# Rfk – Putative riboflavin kinase, Drosophila melanogaster

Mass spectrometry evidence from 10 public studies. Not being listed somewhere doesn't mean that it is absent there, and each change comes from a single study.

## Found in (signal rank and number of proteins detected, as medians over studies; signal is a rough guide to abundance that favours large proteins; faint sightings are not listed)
- prepupa	#1000 of 6900 (1 study)
- head	#1100 of 4600 (4 studies, 690 to 2500)
- larva	#1200 of 5100 (2 studies, 620 to 1700)
- S2R+ cells	#1600 of 4200 (1 study)
- whole body	#2100 of 3100 (3 studies, 860 to 2700)
- testis	#3200 of 5700 (1 study)

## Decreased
- POLγ exonuclease-deficient mtDNA mutator vs tamas wild-type control, in fat body of third instar Drosophila melanogaster larvae: 2.3-fold (n=4)